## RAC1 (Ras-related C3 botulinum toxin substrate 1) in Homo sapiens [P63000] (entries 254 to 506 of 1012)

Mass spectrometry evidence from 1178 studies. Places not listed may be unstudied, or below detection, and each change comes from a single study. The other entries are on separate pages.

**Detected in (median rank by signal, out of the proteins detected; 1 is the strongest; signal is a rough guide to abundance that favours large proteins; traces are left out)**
• LS1034 cells [rank 700 of 7900 (1 study)]
• LN-229 cells [rank 430 of 2900 (1 study)]
• SU.86.86 cells [rank 710 of 7900 (1 study)]
• HEK293 cells [rank 640 of 6200 (32 studies, middle half 410 to 1100)]
• THP-1 cells [rank 630 of 6000 (11 studies, middle half 370 to 1100)]
• meningioma [rank 320 of 1600 (2 studies, 250 to 390)]
• A375 cells [rank 630 of 6000 (9 studies, middle half 540 to 680)]
• kidney tubular epithelial cells [rank 780 of 9200 (1 study)]
• prefrontal cortex [rank 330 of 1600 (3 studies, 240 to 670)]
• skin fibroblasts [rank 580 of 5000 (4 studies, 410 to 3100)]
• LS174T cells [rank 560 of 4700 (2 studies, 520 to 610)]
• thyroid [rank 360 of 1900 (3 studies, 350 to 650)]
• SEM cells [rank 750 of 8100 (1 study)]
• HAP1 cells [rank 710 of 7200 (7 studies, 280 to 2400)]
• HFE cells [rank 340 of 1700 (1 study)]
• OV231 cells [rank 710 of 7200 (1 study)]
• JHOC-5 cells [rank 690 of 6900 (2 studies, 620 to 760)]
• OV81.2 cells [rank 710 of 7200 (1 study)]
• HCCLM3 cells [rank 640 of 5800 (1 study)]
• N/TERT keratinocytes [rank 570 of 4700 (1 study)]
• SK-MEL-2 cells [rank 680 of 6600 (1 study)]
• WI-38 cells [rank 420 of 2500 (1 study)]
• anus [rank 420 of 2600 (1 study)]
• fibroblastic foci [rank 440 of 2700 (1 study)]
• HGEK-16 gingival keratinocytes [rank 470 of 3100 (1 study)]
• tear fluid [rank 440 of 2700 (6 studies, 220 to 840)]
• SKOV3-IP1 cells [rank 670 of 6300 (1 study)]
• premotor cortex [rank 520 of 3700 (1 study)]
• HMy2.C1R cells [rank 750 of 7700 (1 study)]
• HK-2 cells [rank 580 of 4600 (2 studies, 350 to 810)]
• cardiac microtissue [rank 490 of 3300 (1 study)]
• primary hepatocytes [rank 630 of 5400 (2 studies, 610 to 640)]
• DAOY cells [rank 660 of 5900 (2 studies, 290 to 1000)]
• HGEK-16 gingival keratinocytes (Homo sapiens with Aggregatibacter aphrophilus) [rank 490 of 3300 (1 study)]
• 1321N1 cells [rank 890 of 11000 (1 study)]
• SCC61 cells [rank 490 of 3300 (1 study)]
• OVCAR-8 cells [rank 680 of 6300 (2 studies, 430 to 940)]
• visceral adipose tissue [rank 410 of 2300 (1 study)]
• seminal vesicle [rank 370 of 1800 (1 study)]
• PNT1A cells [rank 630 of 5300 (1 study)]
• Ishikawa cells [rank 640 of 5400 (2 studies, 450 to 820)]
• SW620 cells [rank 520 of 3500 (5 studies, 310 to 1600)]
• HGEK-16 gingival keratinocytes (Homo sapiens with Aggregatibacter actinomycetemcomitans) [rank 500 of 3300 (1 study)]
• placenta barrier model [rank 740 of 7000 (1 study)]
• A2780 cells [rank 750 of 7300 (3 studies, 750 to 1100)]
• alveoli [rank 330 of 1400 (1 study)]
• bronchial epithelial cells (Homo sapiens with Severe acute respiratory syndrome-related coronavirus) [rank 650 of 5400 (1 study)]
• MRC-5 cells [rank 610 of 4700 (2 studies, 510 to 710)]
• interventricular septum [rank 650 of 5400 (1 study)]
• bronchial epithelial cells (Homo sapiens with Severe acute respiratory syndrome coronavirus 2) [rank 650 of 5400 (1 study)]
• Calu-3 cells (Homo sapiens with Severe acute respiratory syndrome coronavirus 2) [rank 760 of 7400 (4 studies, 350 to 1400)]
• DKFZ-BT66 cells [rank 670 of 5700 (1 study)]
• T-REx-293 cells [rank 840 of 8900 (1 study)]
• appendix [rank 400 of 2000 (1 study)]
• pancreatic neuroendocrine neoplasm [rank 750 of 7000 (1 study)]
• lung microvascular endothelial cells [rank 610 of 4600 (1 study)]
• endothelial cells [rank 460 of 2700 (2 studies, 37 to 890)]
• kidney cortex [rank 700 of 6200 (1 study)]
• MIA PaCa-2 cells [rank 670 of 5600 (8 studies, middle half 610 to 1400)]
• glioblastoma stem cells [rank 520 of 3400 (1 study)]
• glioblastoma cells [rank 540 of 3600 (5 studies, 280 to 720)]
• HaCaT cells [rank 570 of 3900 (6 studies, 160 to 1700)]
• liver [rank 620 of 4700 (14 studies, middle half 540 to 820)]
• MRC-5 cells (Homo sapiens with Simian adenovirus Y25 with Severe acute respiratory syndrome coronavirus 2) [rank 700 of 5900 (1 study)]
• MUTZ-3 cells [rank 580 of 4200 (1 study)]
• carotid atherosclerotic plaque [rank 500 of 3000 (2 studies, 280 to 720)]
• uterine fluid [rank 450 of 2400 (1 study)]
• OVCAR-3 cells [rank 780 of 7300 (3 studies, 710 to 810)]
• COR-L24 cells [rank 840 of 8500 (1 study)]
• TT cells [rank 820 of 8100 (1 study)]
• trophectoderm stem cells [rank 500 of 3000 (1 study)]
• sperm [rank 590 of 4000 (5 studies, 210 to 1400)]
• THP-1 cells (Homo sapiens with Mycobacterium marinum) [rank 510 of 3100 (1 study)]
• stratum corneum [rank 550 of 3500 (1 study)]
• SW48 cells [rank 540 of 3400 (1 study)]
• amygdala [rank 390 of 1700 (1 study)]
• OE19 cells [rank 530 of 3200 (1 study)]
• podocytes [rank 460 of 2400 (1 study)]
• HGEK-16 gingival keratinocytes (Homo sapiens with Aggregatibacter aphrophilus with Aggregatibacter actinomycetemcomitans) [rank 540 of 3300 (1 study)]
• colon cancer cells [rank 740 of 6100 (1 study)]
• epidermal keratinocytes [rank 510 of 2900 (3 studies, 180 to 560)]
• SK-MEL-28 cells [rank 790 of 7000 (2 studies, 540 to 1000)]
• BPH1 cells [rank 380 of 1600 (1 study)]
• iPSC-derived myoblasts [rank 720 of 5700 (1 study)]
• RKO cells [rank 690 of 5200 (9 studies, middle half 540 to 1300)]
• IGROV1 cells [rank 680 of 5200 (1 study)]
• HCT116 cells [rank 720 of 5700 (27 studies, middle half 510 to 1400)]
• ovarian carcinoma [rank 630 of 4400 (1 study)]
• GAMG cells [rank 800 of 7000 (2 studies, 640 to 960)]
• vertebra [rank 720 of 5700 (1 study)]
• cartilage [rank 240 of 620 (1 study)]
• NIH:OVCAR-3 cells [rank 680 of 4900 (1 study)]
• NUGC cells [rank 460 of 2200 (1 study)]
• blood platelets [rank 500 of 2600 (4 studies, 71 to 670)]
• glomerulus [rank 400 of 1700 (4 studies, 290 to 2500)]
• MCF-7 cells [rank 730 of 5400 (25 studies, middle half 340 to 940)]
• SK-OV-3 cells [rank 620 of 3900 (3 studies, 400 to 690)]
• heart [rank 640 of 4200 (3 studies, 530 to 700)]
• cardiac organoids [rank 700 of 5000 (2 studies, 670 to 730)]
• endometrium [rank 630 of 4000 (1 study)]
• HEK293T cells [rank 750 of 5600 (32 studies, middle half 610 to 1100)]
• proximal tubular epithelial cells [rank 800 of 6400 (1 study)]
• Huh7 cells (Homo sapiens with Severe acute respiratory syndrome coronavirus 2) [rank 880 of 7600 (1 study)]
• KYSE-270 cells [rank 920 of 8300 (1 study)]
• diffuse intrinsic pontine glioma cells [rank 520 of 2600 (1 study)]
• HCT-15 cells [rank 780 of 5900 (2 studies, 480 to 1100)]
• LS180 cells [rank 1100 of 11000 (1 study)]
• subcutaneous adipose tissue [rank 640 of 3900 (3 studies, 360 to 1500)]
• coronary artery smooth muscle cells [rank 620 of 3600 (2 studies, 590 to 640)]
• HT-1080 cells [rank 930 of 8200 (3 studies, 440 to 1100)]
• ChiPS4 cells [rank 640 of 3900 (1 study)]
• inner limiting membrane [rank 270 of 670 (1 study)]
• A673 cells [rank 800 of 5900 (2 studies, 340 to 1300)]
• coronary artery endothelial cells [rank 650 of 3900 (4 studies, 210 to 3000)]
• CHLA-266 cells [rank 540 of 2700 (1 study)]
• iPSC-derived astrocytes (Homo sapiens with JC polyomavirus) [rank 910 of 7600 (1 study)]
• iPSC-derived neurons [rank 790 of 5700 (4 studies, 430 to 1300)]
• epithelium overlying fibroblastic foci [rank 530 of 2500 (1 study)]
• kidney tubules [rank 740 of 5000 (1 study)]
• skin [rank 590 of 3200 (8 studies, middle half 380 to 760)]
• Huh1 cells [rank 810 of 5900 (2 studies, 290 to 1300)]
• T47D cells [rank 700 of 4300 (8 studies, middle half 480 to 1200)]
• NT2-D1 cells [rank 740 of 4800 (1 study)]
• honeycomb cyst airway [rank 640 of 3500 (1 study)]
• urothelial cells (Homo sapiens with BK polyomavirus) [rank 930 of 7500 (1 study)]
• MKN cells [rank 510 of 2200 (1 study)]
• NB4 cells [rank 760 of 4900 (2 studies, 560 to 950)]
• anterior lens capsule [rank 800 of 5500 (1 study)]
• NCI-H1975 cells [rank 600 of 3000 (1 study)]
• ABC-1 cells [rank 620 of 3300 (1 study)]
• skeletal muscle fibers [rank 440 of 1700 (4 studies, 200 to 950)]
• urine [rank 500 of 2100 (4 studies, 370 to 760)]
• tumor pericytes [rank 810 of 5600 (1 study)]
• NBL-S cells [rank 680 of 3900 (1 study)]
• HepG2 cells [rank 900 of 6700 (17 studies, middle half 540 to 1100)]
• DLD-1 cells [rank 670 of 3800 (7 studies, 430 to 1900)]
• bronchial epithelial cells [rank 660 of 3600 (2 studies, 610 to 710)]
• glioblastoma tumor [rank 610 of 3100 (1 study)]
• epiretinal membrane [rank 370 of 1200 (1 study)]
• left ventricle [rank 800 of 5300 (4 studies, 490 to 1600)]
• bladder cancer cell lines [rank 770 of 4900 (1 study)]
• THP-1 macrophages [rank 820 of 5500 (7 studies, 110 to 1600)]
• BT-20 cells [rank 860 of 6000 (2 studies, 540 to 1200)]
• KCNR cells [rank 1000 of 8700 (1 study)]
• carotid artery [rank 400 of 1300 (2 studies, 170 to 620)]
• CaOV3 cells [rank 790 of 5000 (1 study)]
• craniopharyngioma [rank 670 of 3600 (1 study)]
• aortic smooth muscle cells [rank 810 of 5300 (1 study)]
• cervical squamous cell carcinoma cells [rank 900 of 6300 (1 study)]
• Mast97 cells [rank 1100 of 8700 (1 study)]
• Huh7 xenograft tumor (Homo sapiens with Mus musculus) [rank 750 of 4400 (1 study)]
• left atrial appendage [rank 530 of 2200 (1 study)]
• mural thrombus [rank 480 of 1700 (1 study)]
• AML cells [rank 860 of 5700 (3 studies, 87 to 1800)]
• cortical plate [rank 580 of 2600 (1 study)]
• mesangial cells [rank 950 of 6800 (1 study)]
• placenta [rank 520 of 2000 (2 studies, 380 to 650)]
• MAST109 cells [rank 1100 of 8700 (1 study)]
• drain fluid [rank 450 of 1500 (1 study)]
• BJ fibroblasts [rank 580 of 2500 (1 study)]
• urothelial cells [rank 1000 of 7500 (1 study)]
• breast tumor [rank 810 of 4700 (4 studies, 240 to 1200)]
• LNCaP-abl cells [rank 510 of 1900 (1 study)]
• melanoma tumor [rank 620 of 2700 (1 study)]
• iPSC-derived cardiomyocytes [rank 810 of 4700 (6 studies, 470 to 1700)]
• iPSC-derived cardiomyocyte differentiation culture [rank 780 of 4400 (1 study)]
• SW480 and SW620 cells [rank 720 of 3700 (1 study)]
• occipital artery [rank 770 of 4200 (1 study)]
• dermal microvascular endothelial cells [rank 980 of 6700 (2 studies, 970 to 990)]
• HEK293A cells [rank 790 of 4400 (1 study)]
• 293T cells (Homo sapiens with Severe acute respiratory syndrome coronavirus 2) [rank 1000 of 7600 (1 study)]
• neuroepithelial stem cells [rank 680 of 3200 (1 study)]
• 293T cells [rank 1000 of 7600 (1 study)]
• skull [rank 860 of 5100 (1 study)]
• melanoma [rank 1000 of 7300 (3 studies, 500 to 2200)]
• C3A cells [rank 710 of 3400 (1 study)]
• HL-60 cells [rank 890 of 5400 (5 studies, 220 to 1600)]
• Mono-Mac-6 cells [rank 950 of 6000 (1 study)]
• OMM2.3 cells [rank 700 of 3300 (1 study)]
• SaOS-2 cells [rank 900 of 5400 (2 studies, 740 to 1100)]
• bone marrow plasma cells [rank 780 of 3900 (1 study)]
• embryonic stem cells [rank 1100 of 7200 (5 studies, 220 to 3000)]
• KURAMOCHI cells [rank 890 of 5100 (1 study)]
• macrophages [rank 750 of 3600 (2 studies, 560 to 940)]
• Hep3B2.1-7 cells [rank 1000 of 6600 (1 study)]
• pancreatic duct-like organoids [rank 900 of 5200 (2 studies, 780 to 1000)]
• lung [rank 730 of 3400 (7 studies, 150 to 3700)]
• MDA-MB-468 cells [rank 1000 of 6700 (3 studies, 950 to 1500)]
• right atrium [rank 910 of 5200 (1 study)]
• small airway [rank 650 of 2600 (1 study)]
• temporal artery [rank 820 of 4200 (1 study)]
• synovial membrane [rank 1100 of 7000 (1 study)]
• kidney organoids [rank 760 of 3500 (1 study)]
• saliva [rank 410 of 1000 (3 studies, 320 to 420)]
• kidney tubulointerstitium [rank 1100 of 6800 (1 study)]
• hair shaft [rank 270 of 440 (1 study)]
• ML-2 cells [rank 990 of 5800 (1 study)]
• soleus muscle [rank 780 of 3600 (1 study)]
• bone marrow mesenchymal stem cells [rank 820 of 4000 (3 studies, 260 to 4600)]
• esophagus [rank 760 of 3400 (3 studies, 600 to 1200)]
• NCI-H2030 cells [rank 980 of 5600 (2 studies, 300 to 1700)]
• SK-BR-3 cells [rank 990 of 5700 (2 studies, 700 to 1300)]
• OCI-AML5 cells [rank 1000 of 5900 (1 study)]
• upper respiratory tract swabs (Homo sapiens with Severe acute respiratory syndrome coronavirus 2) [rank 460 of 1200 (1 study)]
• meninges [rank 700 of 2800 (2 studies, 230 to 1200)]
• hTERT RPE-1 cells [rank 1200 of 7800 (2 studies, 390 to 2000)]
• CD4+CCR6+ T cells [rank 940 of 5000 (1 study)]
• spleen [rank 760 of 3200 (1 study)]
• blood plasma [rank 410 of 940 (2 studies, 400 to 430)]
• myocardium [rank 720 of 2800 (1 study)]
• A549 cells (Homo sapiens with Simian adenovirus Y25 with Severe acute respiratory syndrome coronavirus 2) [rank 1100 of 6400 (1 study)]
• NCH82 cells [rank 690 of 2600 (1 study)]
• adipocytes [rank 750 of 3000 (1 study)]
• CD8+ CAR-T cells [rank 1100 of 6400 (1 study)]
• renal proximal tubular epithelial cells (Homo sapiens with BK polyomavirus) [rank 1200 of 7500 (1 study)]
• sonicate fluid [rank 720 of 2700 (1 study)]
• SUM159PT cells [rank 1100 of 6000 (4 studies, 200 to 1700)]
• amniotic fluid [rank 570 of 1700 (2 studies, 320 to 820)]
• endometrial stromal cells [rank 490 of 1300 (1 study)]
• ventricular zone [rank 700 of 2600 (1 study)]
• HMC3 cells [rank 1200 of 8100 (2 studies, 960 to 1500)]
• RC-K8 cells [rank 1200 of 7800 (1 study)]
• internal thoracic artery endothelial cells [rank 760 of 3000 (1 study)]
• bronchoalveolar lavage fluid [rank 520 of 1400 (4 studies, 310 to 1000)]
• epidermis [rank 400 of 820 (2 studies, 270 to 530)]
• A549 cells (Homo sapiens with Human adenovirus C serotype 5) [rank 1100 of 5600 (1 study)]
• renal proximal tubular epithelial cells [rank 1200 of 7500 (1 study)]
• skeletal muscle [rank 660 of 2100 (14 studies, middle half 540 to 870)]
• OVSAHO cells [rank 1000 of 5000 (1 study)]
• Tig120 fibroblasts [rank 850 of 3500 (1 study)]
• nasal mucosa [rank 430 of 860 (1 study)]
• pericytes [rank 1200 of 6500 (1 study)]
• NCI-H838 cells [rank 820 of 3100 (1 study)]
• trophoblast stem cells [rank 1100 of 5200 (2 studies, 520 to 1600)]
• embryo [rank 510 of 1200 (1 study)]
• chronic lymphocytic leukemia cells [rank 930 of 4000 (2 studies, 56 to 1800)]
• T cells [rank 930 of 4000 (5 studies, 610 to 1100)]
• lymph node [rank 660 of 2000 (1 study)]
• 92-1 cells [rank 800 of 2900 (1 study)]
• RPMI-8226 cells [rank 1000 of 4900 (3 studies, 690 to 1900)]
• SF188 cells [rank 780 of 2800 (1 study)]
• K562 cells [rank 1200 of 6100 (21 studies, middle half 580 to 2000)]
• tear fluid and conjunctival cells [rank 490 of 1100 (1 study)]
• SUIT-2.028 cells [rank 630 of 1700 (1 study)]
• hESC-derived organoids [rank 1300 of 7200 (1 study)]
• IMR-90 cells [rank 1300 of 7500 (1 study)]
• maternal-fetal contact region [rank 530 of 1200 (1 study)]
• VL-17A cells [rank 1200 of 6100 (1 study)]
• head and neck squamous cell carcinoma tumor [rank 1500 of 9200 (1 study)]
• ocular surface [rank 610 of 1600 (1 study)]
• HFFF-TERT fibroblasts (Homo sapiens with Human betaherpesvirus 5) [rank 1300 of 7000 (2 studies, 870 to 1700)]
• choroid plexus organoids [rank 1200 of 6300 (1 study)]
• iPSC-derived cardiac cells [rank 1300 of 6800 (1 study)]